== Hspa1a (Heat shock 70 kDa protein 1A), Mus musculus [Q61696] ==

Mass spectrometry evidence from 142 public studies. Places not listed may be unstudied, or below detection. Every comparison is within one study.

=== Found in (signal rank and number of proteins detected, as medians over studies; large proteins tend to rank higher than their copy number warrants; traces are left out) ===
• kidney glomerulus — no. 37 of 8800 (1 study)
• granulosa cells — no. 43 of 3200 (1 study)
• cortical thymic epithelial cells — no. 72 of 2900 (1 study)
• seminal vesicle — no. 33 of 560 (1 study)
• nucleus pulposus — no. 120 of 4300 (1 study)
• rod photoreceptors — no. 64 of 1100 (1 study)
• glomerular endothelial cells — no. 210 of 4000 (1 study)
• aortic arch — no. 140 of 1700 (1 study)
• cytotoxic T cells — no. 290 of 6800 (2 studies, 180 to 400)
• dorsal root ganglion macrophages — no. 160 of 1900 (1 study)
• retina — no. 170 of 2200 (7 studies, 54 to 1700)
• proximal colon — no. 300 of 5900 (1 study)
• aorta — no. 180 of 1900 (3 studies, 120 to 310)
• superior mesenteric artery — no. 220 of 2400 (1 study)
• distal colon — no. 360 of 6000 (1 study)
• stomach — no. 460 of 8000 (2 studies, 400 to 510)
• cone photoreceptors — no. 180 of 1100 (1 study)
• cecum — no. 370 of 4200 (1 study)
• olfactory bulb — no. 310 of 2800 (1 study)
• liver sinusoidal endothelial cells — no. 480 of 6500 (1 study)
• spinal cord — no. 460 of 5200 (2 studies, 140 to 780)
• mesangial cells — no. 400 of 3500 (1 study)
• diaphragm — no. 560 of 6100 (1 study)
• neural retina — no. 530 of 5300 (1 study)
• colon (Mus musculus with Citrobacter rodentium) — no. 500 of 4700 (1 study)
• alveolar type 2 cells — no. 460 of 3700 (1 study)
• podocytes — no. 460 of 3500 (1 study)
• ovary — no. 610 of 5900 (1 study)
• tendon — no. 380 of 2300 (1 study)
• muscle — no. 510 of 3500 (1 study)
• submandibular gland — no. 530 of 3900 (1 study)
• NIH-3T3 cells — no. 660 of 5000 (4 studies, 140 to 1100)
• peritoneal macrophages — no. 790 of 6800 (1 study)
• T cells — no. 840 of 7400 (1 study)
• ileum — no. 590 of 3600 (2 studies, 520 to 660)
• kidney — no. 600 of 3700 (9 studies, middle half 460 to 700)
• pulmonary artery smooth muscle cells — no. 500 of 2200 (1 study)
• bone marrow-derived macrophages — no. 850 of 6200 (4 studies, 210 to 2700)
• TtT/GF cells — no. 480 of 2000 (1 study)
• sublingual gland — no. 690 of 3900 (1 study)
• kidney (Mus musculus with Mouse kidney parvovirus) — no. 510 of 2100 (1 study)
• hippocampus — no. 740 of 4200 (20 studies, middle half 620 to 980)
• rectus femoris muscle — no. 600 of 2700 (1 study)
• soleus muscle — no. 590 of 2500 (6 studies, 210 to 1500)
• iKras PDAC cells — no. 840 of 5100 (1 study)
• testis — no. 840 of 5200 (3 studies, 710 to 3300)
• spermatocytes — no. 1100 of 7000 (1 study)
• intestine — no. 1200 of 7600 (3 studies, 1100 to 4400)
• corpus callosum — no. 1000 of 5100 (2 studies, 910 to 1100)
• spleen — no. 1100 of 6100 (5 studies, 760 to 5500)
• small cell lung cancer cells — no. 1100 of 5700 (1 study)
• lacrimal gland — no. 590 of 1500 (1 study)
• thalamus — no. 1500 of 8800 (1 study)
• embryo head — no. 1400 of 7400 (1 study)
• spermatogonia — no. 1400 of 7300 (1 study)
• cultured hippocampal neurons — no. 1100 of 4400 (1 study)
• ileum (Mus musculus with Schistosoma mansoni) — no. 550 of 1100 (1 study)
• aortic root — no. 850 of 2400 (1 study)
• immortalized bone marrow-derived macrophages — no. 980 of 3200 (2 studies, 810 to 1200)
• lung — no. 1400 of 6100 (8 studies, middle half 710 to 3100)
• frontal cortex — no. 980 of 2800 (2 studies, 960 to 1000)
• astrocytes — no. 1600 of 6800 (2 studies, 570 to 2600)
• hypothalamus — no. 1200 of 3300 (3 studies, 1100 to 2800)
• pancreatic islets — no. 1500 of 5100 (2 studies, 920 to 2200)
• gastrocnemius muscle — no. 1400 of 4000 (2 studies, 980 to 1800)
• skeletal muscle — no. 1500 of 4200 (4 studies, 830 to 1900)
• splenic red pulp macrophages — no. 1900 of 6400 (1 study)
• AML cells — no. 2100 of 5600 (1 study)
• subcutaneous white adipose tissue — no. 2300 of 6900 (2 studies, 34 to 4600)
• round spermatids — no. 2400 of 7000 (1 study)
• mammary xenograft tumor (Homo sapiens with Mus musculus) — no. 2600 of 8100 (1 study)
• cortical GFP-negative cells — no. 1800 of 3200 (1 study)
• naive CD4+ T cells — no. 1800 of 3100 (1 study)
• hippocampal graft (Homo sapiens with Mus musculus) — no. 3100 of 7600 (1 study)
• immortalized macrophages — no. 3000 of 4900 (1 study)
• spinal cord stem cell cultures — no. 4900 of 7700 (1 study)

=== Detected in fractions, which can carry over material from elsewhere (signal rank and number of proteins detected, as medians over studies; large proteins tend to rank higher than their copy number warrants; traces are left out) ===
• 67NR cells, extracellular vesicles — no. 11 of 510 (1 study)
• K7M2 cells, extracellular vesicles — no. 27 of 700 (1 study)
• striatum, synaptosomes — no. 130 of 7800 (1 study)
• retina photoreceptor segments, photoreceptor segments — no. 120 of 3000 (1 study)
• retina outer nuclear layer, outer nuclear layer — no. 130 of 3200 (1 study)
• dermal fibroblasts, culture medium — no. 51 of 440 (1 study)
• liver, extracellular matrix — no. 150 of 2800 (1 study)
• triceps brachii muscle, soluble fraction — no. 180 of 720 (1 study)
• pancreas, extracellular matrix-enriched fraction — no. 270 of 1200 (1 study)
• gonadal white adipocytes, culture medium — no. 810 of 6900 (1 study)
• brain, synaptic vesicles — no. 880 of 3100 (1 study)
• liver, cytoplasm — no. 1300 of 6600 (1 study)

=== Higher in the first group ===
• TLR9 ligand added vs none, in wild-type B cells stimulated with anti-IgM and anti-CD40, in splenic CD23+ B cells from mice, purified and stimulated in vitro: 1.6x (n=4)
• TLR9 ligand added vs none, in Rock1 knockout B cells stimulated with anti-IgM and anti-CD40, in splenic CD23+ B cells from mice, purified and stimulated in vitro: 1.7x (n=4)
• LPS (10 ng/ml, 24 h) vs untreated, in bone marrow-derived macrophages differentiated in vitro with M-CSF from C57BL/6J mice: 1.6x (n=4)
• 4 weeks vs 1 week of age, in brain of C57BL/6J mice: 1.5x (n=9)
• pilocarpine-induced status epilepticus vs mock treatment, both 24 h after, diazepam given to both, in hippocampus of adult male C57BL/6N mice: 2x (n=4)
• 4 weeks vs 1 week of age, in kidney of C57BL/6J mice: 2.2x (n=10)
• 4 weeks vs 1 week of age, in liver of C57BL/6J mice: 4.9x (n=10)
• hepatocyte-specific Atg7 knockout vs control, in cytoplasmic fraction of livers from 3-month-old C57BL/6 mice: 2x
• postnatal day 5 vs day 2, in oocytes isolated from mouse ovaries: 2.7x (n=6)
• round spermatids vs late diplotene spermatocytes, in sorted male germ cells from mouse testis: 2.7x (n=3)
• 4 weeks vs 1 week of age, in spleen of C57BL/6J mice: 2.7x (n=10)
• hypoxia vs normoxia, wild type, in murine T cells: 2.7x (n=4)

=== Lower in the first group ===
• high-fat diet vs regular chow diet, 6 months, in aorta of Ldlr-deficient mice: 1.7x (n=4)
• activated vs naive, in primary B cells from mouse lymph nodes: 3.6x (n=3)
• DSS colitis day 10 vs healthy, in decellularized extracellular matrix of colon from mice: 1.9x (n=5)
• DSS colitis day 38 vs healthy, in decellularized extracellular matrix of colon from mice: 2.4x (n=5)
• bispecific anti-sclerostin/DKK1 antibody vs vehicle, in control-diet mice, in tibial cortical bone of adult male C57BL/6JCrl mice with bone marrow removed: quantified only in control vehicle (n=5)
• actinomycin D (4 h) vs DMSO in unstimulated cells, in in vitro-differentiated OT-I effector cytotoxic T lymphocytes from mouse splenocytes: 2.5x (n=4)
• Apc/Smad4 intestinal cancer cachexia vs wild-type littermates, males, in liver of C57BL/6N-background mice: 1.5x (n=2)
• SEKI melanoma xenograft cachexia vs tumour-free controls, males, in liver of BALB/c nude mice: 2.2x (n=2)
• high-fat diet vs regular chow diet, 6 months, in liver of Ldlr-deficient mice: 1.8x (n=6)
• 24 h activation with anti-CD3/CD28 vs resting, young mice, in naive CD4+ T cells purified from spleens of mice: 3x (n=3)
• valinomycin vs vehicle, in mouse NIH-3T3 fibroblasts: 3.2x (n=3)
• valinomycin with oleic acid vs valinomycin alone, in mouse NIH-3T3 fibroblasts: quantified only in Valinomycin (n=3)
• Rho P23H/WT retinitis pigmentosa model vs wild type, in retinas of adult C57BL/6J mice: 1.6x (n=8)
• rd10 retinal degeneration vs wild type, both dark-reared, in retina of dark-reared C57BL/6J mice at about postnatal day 37: 1.8x (n=4)
• smooth muscle-specific LRP1 knockout vs wild type, in superior mesenteric artery of 14-week-old mice: 3.8x (n=4)
• Mov10l1 conditional knockout vs littermate control, in testes of adult mice: 2.1x (n=5)

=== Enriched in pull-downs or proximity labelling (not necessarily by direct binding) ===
• HOXA5 pull-down vs IgG control, in chromatin immunoprecipitates from formaldehyde-crosslinked lung of C57BL/6N mice: 5.9x (n=4)
• Avi-PLEKHS1 pull-down vs untagged control pull-down, Pten wild type, in streptavidin pull-downs from prostate of mice: 2.3x (n=2)

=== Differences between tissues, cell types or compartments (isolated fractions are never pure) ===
• cerebellum vs hippocampus, males, in Mus musculus synaptic membranes: 1.5x lower (n=4)
• distal vs proximal colon epithelium, in Mus musculus: 1.6x higher (n=4)
• podocytes vs endothelial cells, in Mus musculus: 2.4x lower (n=5)